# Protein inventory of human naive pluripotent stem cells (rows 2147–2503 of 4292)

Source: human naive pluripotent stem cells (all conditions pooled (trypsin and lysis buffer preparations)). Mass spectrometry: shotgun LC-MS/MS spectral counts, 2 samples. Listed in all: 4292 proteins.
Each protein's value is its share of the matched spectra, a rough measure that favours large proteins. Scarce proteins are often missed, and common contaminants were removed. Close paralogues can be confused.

  IRF2BP1 – Interferon regulatory factor 2-binding protein 1; 110 ppm
  PSME2 – Proteasome activator complex subunit 2; 110 ppm
  NDUFAF4 – NADH dehydrogenase [ubiquinone] 1 alpha subcomplex assembly factor 4; 110 ppm
  UBA5 – Ubiquitin-like modifier-activating enzyme 5; 110 ppm
  RAP1A – Ras-related protein Rap-1A; 110 ppm
  MIX23 – Protein MIX23; 110 ppm
  RALY – RNA-binding protein Raly; 110 ppm
  DBR1 – Lariat debranching enzyme; 110 ppm
  SNX4 – Sorting nexin-4; 110 ppm
  ADISSP – Adipose-secreted signaling protein; 110 ppm
  UROD – Uroporphyrinogen decarboxylase; 110 ppm
  RMND1 – Required for meiotic nuclear division protein 1 homolog; 110 ppm
  DHX16 – Pre-mRNA-splicing factor ATP-dependent RNA helicase DHX16; 110 ppm
  TMX4 – Thioredoxin-related transmembrane protein 4; 110 ppm
  BRD4 – Bromodomain-containing protein 4; 110 ppm
  ZC3HC1 – Zinc finger C3HC-type protein 1; 110 ppm
  TOR1B – Torsin-1B; 110 ppm
  CIRBP – Cold-inducible RNA-binding protein; 110 ppm
  AIF1L – Allograft inflammatory factor 1-like; 110 ppm
  TRMT2A – tRNA (uracil-5-)-methyltransferase homolog A; 110 ppm
  LSM8 – U6 snRNA-associated Sm-like protein LSm8; 110 ppm
  PEF1 – Peflin; 110 ppm
  PRPSAP1 – Phosphoribosyl pyrophosphate synthase-associated protein 1; 110 ppm
  AP1G1 – AP-1 complex subunit gamma-1; 110 ppm
  REST – RE1-silencing transcription factor; 110 ppm
  NUP58 – Nucleoporin p58/p45; 110 ppm
  SEPHS2 – Selenide, water dikinase 2; 110 ppm
  PPP6R1 – Serine/threonine-protein phosphatase 6 regulatory subunit 1; 110 ppm
  LPCAT1 – Lysophosphatidylcholine acyltransferase 1; 110 ppm
  SCYL1 – N-terminal kinase-like protein; 110 ppm
  PGK2 – Phosphoglycerate kinase 2; 110 ppm
  HELLS – Lymphoid-specific helicase; 110 ppm
  SURF2 – Surfeit locus protein 2; 110 ppm
  GORASP2 – Golgi reassembly-stacking protein 2; 110 ppm
  RAB2B – Ras-related protein Rab-2B; 110 ppm
  KDM6A – Lysine-specific demethylase 6A; 110 ppm
  SPAG5 – Sperm-associated antigen 5; 110 ppm
  HMGCR – 3-hydroxy-3-methylglutaryl-coenzyme A reductase; 110 ppm
  CHMP4B – Charged multivesicular body protein 4b; 110 ppm
  GNL1 – Guanine nucleotide-binding protein-like 1; 110 ppm
  NBN – Nibrin; 110 ppm
  LUZP1 – Leucine zipper protein 1; 110 ppm
  DNAJC8 – DnaJ homolog subfamily C member 8; 110 ppm
  RALA – Ras-related protein Ral-A; 110 ppm
  HIBADH – 3-hydroxyisobutyrate dehydrogenase, mitochondrial; 110 ppm
  PIK3R4 – Phosphoinositide 3-kinase regulatory subunit 4; 110 ppm
  PCCB – Propionyl-CoA carboxylase beta chain, mitochondrial; 110 ppm
  PGLS – 6-phosphogluconolactonase; 110 ppm
  STX7 – Syntaxin-7; 110 ppm
  PPP1R10 – Serine/threonine-protein phosphatase 1 regulatory subunit 10; 110 ppm
  LSM14B – Protein LSM14 homolog B; 110 ppm
  FIS1 – Mitochondrial fission 1 protein; 110 ppm
  PPIH – Peptidyl-prolyl cis-trans isomerase H; 110 ppm
  EIF1AD – Probable RNA-binding protein EIF1AD; 110 ppm
  SF3B4 – Splicing factor 3B subunit 4; 110 ppm
  XRCC1 – DNA repair protein XRCC1; 110 ppm
  RNPS1 – RNA-binding protein with serine-rich domain 1; 110 ppm
  RPS29 – Small ribosomal subunit protein uS14; 110 ppm
  ZNF598 – E3 ubiquitin-protein ligase ZNF598; 110 ppm
  METTL13 – eEF1A lysine and N-terminal methyltransferase; 110 ppm
  TMED4 – Transmembrane emp24 domain-containing protein 4; 110 ppm
  ITSN1 – Intersectin-1; 110 ppm
  DENND4C – DENN domain-containing protein 4C; 110 ppm
  IMP3 – U3 small nucleolar ribonucleoprotein protein IMP3; 110 ppm
  ACOT7 – Cytosolic acyl coenzyme A thioester hydrolase; 110 ppm
  UBE2V2 – Ubiquitin-conjugating enzyme E2 variant 2; 110 ppm
  HDDC2 – 5'-deoxynucleotidase HDDC2; 110 ppm
  MED1 – Mediator of RNA polymerase II transcription subunit 1; 110 ppm
  VPS4B – Vacuolar protein sorting-associated protein 4B; 110 ppm
  ARHGEF7 – Rho guanine nucleotide exchange factor 7; 110 ppm
  IVD – Isovaleryl-CoA dehydrogenase, mitochondrial; 110 ppm
  MTCH2 – Mitochondrial carrier homolog 2; 110 ppm
  SMARCD2 – SWI/SNF-related matrix-associated actin-dependent regulator of chromatin subfamily D member 2; 110 ppm
  ARPC5 – Actin-related protein 2/3 complex subunit 5; 110 ppm
  KLF4 – Krueppel-like factor 4; 110 ppm
  WDR33 – pre-mRNA 3' end processing protein WDR33; 110 ppm
  POLR1E – DNA-directed RNA polymerase I subunit RPA49; 110 ppm
  GEMIN2 – Gem-associated protein 2; 110 ppm
  SLC25A12 – Electrogenic aspartate/glutamate antiporter SLC25A12, mitochondrial; 110 ppm
  LACTB2 – Endoribonuclease LACTB2; 110 ppm
  RPL37A – Large ribosomal subunit protein eL43; 110 ppm
  KGD4 – Alpha-ketoglutarate dehydrogenase component 4; 110 ppm
  ATP6AP2 – Renin receptor; 110 ppm
  XPNPEP3 – Xaa-Pro aminopeptidase 3; 110 ppm
  CDC16 – Cell division cycle protein 16 homolog; 110 ppm
  MRPL16 – Large ribosomal subunit protein uL16m; 110 ppm
  CCNK – Cyclin-K; 110 ppm
  BPNT1 – 3'(2'),5'-bisphosphate nucleotidase 1; 110 ppm
  MRPS30 – Large ribosomal subunit protein mL65; 110 ppm
  RBM15 – RNA-binding protein 15; 110 ppm
  DHX8 – ATP-dependent RNA helicase DHX8; 110 ppm
  SREK1 – Splicing regulatory glutamine/lysine-rich protein 1; 110 ppm
  TMEM209 – Transmembrane protein 209; 110 ppm
  COX5B – Cytochrome c oxidase subunit 5B, mitochondrial; 110 ppm
  MAN1C1 – Mannosyl-oligosaccharide 1,2-alpha-mannosidase IC; 110 ppm
  QDPR – Dihydropteridine reductase; 110 ppm
  IPO8 – Importin-8; 110 ppm
  NUMB – Protein numb homolog; 110 ppm
  ZMPSTE24 – CAAX prenyl protease 1 homolog; 110 ppm
  INTS3 – Integrator complex subunit 3; 110 ppm
  NLE1 – Notchless protein homolog 1; 110 ppm
  LLGL1 – Lethal(2) giant larvae protein homolog 1; 110 ppm
  CAAP1 – Caspase activity and apoptosis inhibitor 1; 110 ppm
  RRP9 – U3 small nucleolar RNA-interacting protein 2; 110 ppm
  PC – Pyruvate carboxylase, mitochondrial; 110 ppm
  TIMMDC1 – Complex I assembly factor TIMMDC1, mitochondrial; 110 ppm
  MRPS28 – Small ribosomal subunit protein bS1m; 110 ppm
  REPS1 – RalBP1-associated Eps domain-containing protein 1; 110 ppm
  MPI – Mannose-6-phosphate isomerase; 110 ppm
  ALDH1A1 – Aldehyde dehydrogenase 1A1; 110 ppm
  ORC4 – Origin recognition complex subunit 4; 110 ppm
  USP8 – Ubiquitin carboxyl-terminal hydrolase 8; 110 ppm
  PPP1R2 – Protein phosphatase inhibitor 2; 110 ppm
  GTF2B – Transcription initiation factor IIB; 100 ppm
  SMARCB1 – SWI/SNF-related matrix-associated actin-dependent regulator of chromatin subfamily B member 1; 100 ppm
  COPS6 – COP9 signalosome complex subunit 6; 100 ppm
  KRAS – GTPase KRas; 100 ppm
  MSTO1 – Protein misato homolog 1; 100 ppm
  RAB18 – Ras-related protein Rab-18; 100 ppm
  GPKOW – G-patch domain and KOW motifs-containing protein; 100 ppm
  LSM1 – U6 snRNA-associated Sm-like protein LSm1; 100 ppm
  ARPC4 – Actin-related protein 2/3 complex subunit 4; 100 ppm
  LSM12 – Protein LSM12; 100 ppm
  SLC29A1 – Equilibrative nucleoside transporter 1; 100 ppm
  PPIF – Peptidyl-prolyl cis-trans isomerase F, mitochondrial; 100 ppm
  ASCC2 – Activating signal cointegrator 1 complex subunit 2; 100 ppm
  SPECC1L – Cytospin-A; 100 ppm
  THOC5 – THO complex subunit 5; 100 ppm
  SH3PXD2B – SH3 and PX domain-containing protein 2B; 100 ppm
  SAAL1 – Protein SAAL1; 100 ppm
  ARMC6 – Armadillo repeat-containing protein 6; 100 ppm
  GID8 – Glucose-induced degradation protein 8 homolog; 100 ppm
  NT5C2 – Cytosolic purine 5'-nucleotidase; 100 ppm
  ZBED1 – E3 SUMO-protein ligase ZBED1; 100 ppm
  HACD3 – Very-long-chain (3R)-3-hydroxyacyl-CoA dehydratase 3; 100 ppm
  MAGEB2 – Melanoma-associated antigen B2; 100 ppm
  HTT – Huntingtin; 100 ppm
  GSS – Glutathione synthetase; 100 ppm
  PFDN2 – Prefoldin subunit 2; 100 ppm
  NOL8 – Nucleolar protein 8; 100 ppm
  SPEN – Msx2-interacting protein; 100 ppm
  C5orf22 – UPF0489 protein C5orf22; 100 ppm
  RPS23 – Small ribosomal subunit protein uS12; 100 ppm
  RSRC2 – Arginine/serine-rich coiled-coil protein 2; 100 ppm
  PICALM – Phosphatidylinositol-binding clathrin assembly protein; 100 ppm
  SLC12A6 – Solute carrier family 12 member 6; 100 ppm
  TTC9C – Tetratricopeptide repeat protein 9C; 100 ppm
  CCDC12 – Coiled-coil domain-containing protein 12; 100 ppm
  SLC25A1 – Tricarboxylate transport protein, mitochondrial; 100 ppm
  MRPL53 – Large ribosomal subunit protein mL53; 100 ppm
  RAB23 – Ras-related protein Rab-23; 100 ppm
  CTH – Cystathionine gamma-lyase; 100 ppm
  CDC40 – Pre-mRNA-processing factor 17; 100 ppm
  LGMN – Legumain; 100 ppm
  LIN7C – Protein lin-7 homolog C; 100 ppm
  LSM14A – Protein LSM14 homolog A; 100 ppm
  EIF2B4 – Translation initiation factor eIF2B subunit delta; 100 ppm
  BRIX1 – Ribosome biogenesis protein BRX1 homolog; 100 ppm
  GBE1 – 1,4-alpha-glucan-branching enzyme; 100 ppm
  LAMP2 – Lysosome-associated membrane glycoprotein 2; 100 ppm
  WDR82 – WD repeat-containing protein 82; 100 ppm
  COPS7A – COP9 signalosome complex subunit 7a; 100 ppm
  BSDC1 – BSD domain-containing protein 1; 100 ppm
  EIF2B3 – Translation initiation factor eIF2B subunit gamma; 100 ppm
  ELOA – Elongin-A; 100 ppm
  WDR55 – WD repeat-containing protein 55; 100 ppm
  TLE3 – Transducin-like enhancer protein 3; 100 ppm
  WDR46 – WD repeat-containing protein 46; 100 ppm
  MRRF – Ribosome-recycling factor, mitochondrial; 100 ppm
  ERC1 – ELKS/Rab6-interacting/CAST family member 1; 100 ppm
  TRA2A – Transformer-2 protein homolog alpha; 100 ppm
  PFDN6 – Prefoldin subunit 6; 100 ppm
  ABCD3 – ATP-binding cassette sub-family D member 3; 100 ppm
  ABHD10 – Palmitoyl-protein thioesterase ABHD10, mitochondrial; 100 ppm
  NDUFB9 – NADH dehydrogenase [ubiquinone] 1 beta subcomplex subunit 9; 100 ppm
  USP48 – Ubiquitin carboxyl-terminal hydrolase 48; 100 ppm
  PREP – Prolyl endopeptidase; 100 ppm
  STRN4 – Striatin-4; 100 ppm
  VAMP2 – Vesicle-associated membrane protein 2; 100 ppm
  NOL9 – Polynucleotide 5'-hydroxyl-kinase NOL9; 100 ppm
  DDX54 – ATP-dependent RNA helicase DDX54; 100 ppm
  MYCBP – c-Myc-binding protein; 100 ppm
  RNF214 – RING finger protein 214; 100 ppm
  DDX52 – Probable ATP-dependent RNA helicase DDX52; 100 ppm
  STT3B – Dolichyl-diphosphooligosaccharide--protein glycosyltransferase subunit STT3B; 100 ppm
  ADD1 – Alpha-adducin; 100 ppm
  RREB1 – Ras-responsive element-binding protein 1; 100 ppm
  CFDP1 – Craniofacial development protein 1; 100 ppm
  SNX18 – Sorting nexin-18; 100 ppm
  TBC1D13 – TBC1 domain family member 13; 100 ppm
  CTSL – Procathepsin L; 100 ppm
  PPT1 – Palmitoyl-protein thioesterase 1; 100 ppm
  RING1 – E3 ubiquitin-protein ligase RING1; 100 ppm
  MDK – Midkine; 100 ppm
  H2AC20 – Histone H2A type 2-C; 100 ppm
  SUMO2 – Small ubiquitin-related modifier 2; 99 ppm
  COG2 – Conserved oligomeric Golgi complex subunit 2; 99 ppm
  EIF4A2 – Eukaryotic initiation factor 4A-II; 99 ppm
  EMC3 – ER membrane protein complex subunit 3; 99 ppm
  ILKAP – Integrin-linked kinase-associated serine/threonine phosphatase 2C; 99 ppm
  RBX1 – E3 ubiquitin-protein ligase RBX1; 99 ppm
  SLC33A1 – Acetyl-coenzyme A transporter 1; 99 ppm
  COQ5 – 2-methoxy-6-polyprenyl-1,4-benzoquinol methylase, mitochondrial; 99 ppm
  PIK3C2A – Phosphatidylinositol 4-phosphate 3-kinase C2 domain-containing subunit alpha; 99 ppm
  VTI1B – Vesicle transport through interaction with t-SNAREs homolog 1B; 99 ppm
  PRRC2A – Protein PRRC2A; 99 ppm
  INTS1 – Integrator complex subunit 1; 99 ppm
  ANAPC1 – Anaphase-promoting complex subunit 1; 99 ppm
  MCCC2 – Methylcrotonoyl-CoA carboxylase beta chain, mitochondrial; 99 ppm
  DDX10 – Probable ATP-dependent RNA helicase DDX10; 99 ppm
  MARK3 – MAP/microtubule affinity-regulating kinase 3; 99 ppm
  CRTAP – Cartilage-associated protein; 99 ppm
  RCL1 – RNA 3'-terminal phosphate cyclase-like protein; 99 ppm
  SELENOS – Selenoprotein S; 99 ppm
  CIT – Citron Rho-interacting kinase; 99 ppm
  NEK9 – Serine/threonine-protein kinase Nek9; 99 ppm
  GINS1 – DNA replication complex GINS protein PSF1; 99 ppm
  AHCYL2 – Adenosylhomocysteinase 3; 98 ppm
  CTBP1 – C-terminal-binding protein 1; 97 ppm
  YTHDF1 – YTH domain-containing family protein 1; 97 ppm
  CRYBG2 – Beta/gamma crystallin domain-containing protein 2; 97 ppm
  UBR7 – Putative E3 ubiquitin-protein ligase UBR7; 97 ppm
  IKBKG – NF-kappa-B essential modulator; 97 ppm
  MTPN – Myotrophin; 97 ppm
  DHODH – Dihydroorotate dehydrogenase (quinone), mitochondrial; 97 ppm
  SCAF4 – SR-related and CTD-associated factor 4; 97 ppm
  FKBP8 – Peptidyl-prolyl cis-trans isomerase FKBP8; 97 ppm
  GPT2 – Alanine aminotransferase 2; 96 ppm
  RBPJ – Recombining binding protein suppressor of hairless; 96 ppm
  MTDH – Protein LYRIC; 96 ppm
  RAB6D – Ras-related protein Rab-6D; 96 ppm
  PCNT – Pericentrin; 96 ppm
  EEF1E1 – Eukaryotic translation elongation factor 1 epsilon-1; 95 ppm
  STAM – Signal transducing adapter molecule 1; 95 ppm
  GLIPR2 – Golgi-associated plant pathogenesis-related protein 1; 95 ppm
  GSN – Gelsolin; 95 ppm
  EXOC4 – Exocyst complex component 4; 95 ppm
  ARHGAP12 – Rho GTPase-activating protein 12; 95 ppm
  CKS2 – Cyclin-dependent kinases regulatory subunit 2; 95 ppm
  CKS1B – Cyclin-dependent kinases regulatory subunit 1; 95 ppm
  GGCT – Gamma-glutamylcyclotransferase; 95 ppm
  SNF8 – Vacuolar-sorting protein SNF8; 95 ppm
  ATOX1 – Copper transport protein ATOX1; 95 ppm
  SLC16A3 – Monocarboxylate transporter 4; 95 ppm
  MTMR12 – Myotubularin-related protein 12; 95 ppm
  BRAP – BRCA1-associated protein; 95 ppm
  PFN2 – Profilin-2; 95 ppm
  UBE2T – Ubiquitin-conjugating enzyme E2 T; 95 ppm
  OSGEP – tRNA N6-adenosine threonylcarbamoyltransferase; 95 ppm
  NECAP2 – Adaptin ear-binding coat-associated protein 2; 95 ppm
  C9orf78 – Splicing factor C9orf78; 95 ppm
  PRKRA – Interferon-inducible double-stranded RNA-dependent protein kinase activator A; 95 ppm
  SMAD4 – Mothers against decapentaplegic homolog 4; 95 ppm
  DCTN4 – Dynactin subunit 4; 93 ppm
  DDAH2 – Putative hydrolase DDAH2; 93 ppm
  SOAT1 – Sterol O-acyltransferase 1; 93 ppm
  DRG2 – Developmentally-regulated GTP-binding protein 2; 93 ppm
  SNRPD1 – Small nuclear ribonucleoprotein Sm D1; 93 ppm
  GET4 – Golgi to ER traffic protein 4 homolog; 93 ppm
  EDC3 – Enhancer of mRNA-decapping protein 3; 93 ppm
  GAB1 – GRB2-associated-binding protein 1; 93 ppm
  NDUFA8 – NADH dehydrogenase [ubiquinone] 1 alpha subcomplex subunit 8; 93 ppm
  H3-7 – Histone H3-7; 93 ppm
  SNX9 – Sorting nexin-9; 93 ppm
  ZMYM2 – Zinc finger MYM-type protein 2; 93 ppm
  EIF2B5 – Translation initiation factor eIF2B subunit epsilon; 93 ppm
  NRBP1 – Nuclear receptor-binding protein; 93 ppm
  GAR1 – H/ACA ribonucleoprotein complex subunit 1; 93 ppm
  NDUFB11 – NADH dehydrogenase [ubiquinone] 1 beta subcomplex subunit 11, mitochondrial; 93 ppm
  MCL1 – Induced myeloid leukemia cell differentiation protein Mcl-1; 93 ppm
  PAFAH1B2 – Platelet-activating factor acetylhydrolase IB subunit alpha2; 93 ppm
  RDH14 – Retinol dehydrogenase 14; 93 ppm
  PRODH – Proline dehydrogenase 1, mitochondrial; 93 ppm
  PITPNA – Phosphatidylinositol transfer protein alpha isoform; 93 ppm
  CPVL – Probable serine carboxypeptidase CPVL; 93 ppm
  VIPAS39 – Spermatogenesis-defective protein 39 homolog; 93 ppm
  NMD3 – 60S ribosomal export protein NMD3; 93 ppm
  RCC1L – RCC1-like G exchanging factor-like protein; 93 ppm
  UCK2 – Uridine-cytidine kinase 2; 93 ppm
  VPS33A – Vacuolar protein sorting-associated protein 33A; 93 ppm
  ASL – Argininosuccinate lyase; 92 ppm
  VSNL1 – Visinin-like protein 1; 91 ppm
  DPPA2 – Developmental pluripotency-associated protein 2; 91 ppm
  GINS4 – DNA replication complex GINS protein SLD5; 91 ppm
  POFUT1 – GDP-fucose protein O-fucosyltransferase 1; 91 ppm
  UBE2Q1 – Ubiquitin-conjugating enzyme E2 Q1; 91 ppm
  EPB41L5 – Band 4.1-like protein 5; 91 ppm
  LANCL2 – LanC-like protein 2; 91 ppm
  PHF5A – PHD finger-like domain-containing protein 5A; 91 ppm
  H1-10 – Histone H1.10; 91 ppm
  DHFR – Dihydrofolate reductase; 91 ppm
  MBD3 – Methyl-CpG-binding domain protein 3; 91 ppm
  UBAC1 – Ubiquitin-associated domain-containing protein 1; 91 ppm
  QRSL1 – Glutamyl-tRNA(Gln) amidotransferase subunit A, mitochondrial; 91 ppm
  UTP3 – Something about silencing protein 10; 91 ppm
  FKBP2 – Peptidyl-prolyl cis-trans isomerase FKBP2; 91 ppm
  CIAO2B – Cytosolic iron-sulfur assembly component 2B; 91 ppm
  PPME1 – Protein phosphatase methylesterase 1; 91 ppm
  RNASET2 – Ribonuclease T2; 91 ppm
  ATP11C – Phospholipid-transporting ATPase IG; 91 ppm
  SYNJ2BP – Synaptojanin-2-binding protein; 91 ppm
  MLST8 – Target of rapamycin complex subunit LST8; 91 ppm
  UCHL5 – Ubiquitin carboxyl-terminal hydrolase isozyme L5; 91 ppm
  SCAF8 – SR-related and CTD-associated factor 8; 91 ppm
  DDX43 – Probable ATP-dependent RNA helicase DDX43; 91 ppm
  APRT – Adenine phosphoribosyltransferase; 91 ppm
  RBM22 – Pre-mRNA-splicing factor RBM22; 91 ppm
  PRKAA1 – 5'-AMP-activated protein kinase catalytic subunit alpha-1; 91 ppm
  POLR3C – DNA-directed RNA polymerase III subunit RPC3; 91 ppm
  GYG1 – Glycogenin-1; 91 ppm
  ERCC6 – DNA excision repair protein ERCC-6; 91 ppm
  RAB3GAP2 – Rab3 GTPase-activating protein non-catalytic subunit; 91 ppm
  SACM1L – Phosphatidylinositol-3-phosphatase SAC1; 91 ppm
  EPB41 – Protein 4.1; 91 ppm
  IMPA1 – Inositol monophosphatase 1; 91 ppm
  ERLIN1 – Erlin-1; 91 ppm
  HMGN1 – Non-histone chromosomal protein HMG-14; 91 ppm
  URB2 – Unhealthy ribosome biogenesis protein 2 homolog; 90 ppm
  FKBP11 – Peptidyl-prolyl cis-trans isomerase FKBP11; 90 ppm
  CNOT9 – CCR4-NOT transcription complex subunit 9; 90 ppm
  AASDHPPT – L-aminoadipate-semialdehyde dehydrogenase-phosphopantetheinyl transferase; 90 ppm
  INCENP – Inner centromere protein; 90 ppm
  DARS2 – Aspartate--tRNA ligase, mitochondrial; 90 ppm
  TFAP2C – Transcription factor AP-2 gamma; 90 ppm
  VPS28 – Vacuolar protein sorting-associated protein 28 homolog; 90 ppm
  CWC27 – Spliceosome-associated protein CWC27 homolog; 90 ppm
  RNASEH2A – Ribonuclease H2 subunit A; 90 ppm
  PRCC – Proline-rich protein PRCC; 90 ppm
  DAXX – Death domain-associated protein 6; 90 ppm
  TAGLN – Transgelin; 90 ppm
  MRPL32 – Large ribosomal subunit protein bL32m; 90 ppm
  PLXND1 – Plexin-D1; 90 ppm
  ABCB8 – Mitochondrial potassium channel ATP-binding subunit; 90 ppm
  LRIF1 – Ligand-dependent nuclear receptor-interacting factor 1; 90 ppm
  NPTN – Neuroplastin; 90 ppm
  HSPG2 – Basement membrane-specific heparan sulfate proteoglycan core protein; 89 ppm
  HAUS4 – HAUS augmin-like complex subunit 4; 89 ppm
  ADRM1 – Proteasomal ubiquitin receptor ADRM1; 89 ppm
  RASA1 – Ras GTPase-activating protein 1; 89 ppm
  SLC25A22 – Mitochondrial glutamate carrier 1; 88 ppm
  YRDC – Threonylcarbamoyl-AMP synthase; 88 ppm
  CENPV – Centromere protein V; 88 ppm
  NIPSNAP1 – Protein NipSnap homolog 1; 87 ppm
  ACAD9 – Complex I assembly factor ACAD9, mitochondrial; 87 ppm
  ACO1 – Cytoplasmic aconitate hydratase; 87 ppm
  WDR77 – Methylosome protein WDR77; 87 ppm
  DLGAP5 – Disks large-associated protein 5; 87 ppm
  RMDN1 – Regulator of microtubule dynamics protein 1; 87 ppm
  PISD – Phosphatidylserine decarboxylase proenzyme, mitochondrial; 87 ppm
  SPINT1 – Kunitz-type protease inhibitor 1; 87 ppm
  POLR2E – DNA-directed RNA polymerases I, II, and III subunit RPABC1; 87 ppm
  SH3BGRL – Adapter SH3BGRL; 87 ppm
  RBMS1 – RNA-binding motif, single-stranded-interacting protein 1; 87 ppm
  BICD2 – Protein bicaudal D homolog 2; 87 ppm
  SNX27 – Sorting nexin-27; 87 ppm
  CCDC9 – Coiled-coil domain-containing protein 9; 87 ppm
  UBE2G2 – Ubiquitin-conjugating enzyme E2 G2; 86 ppm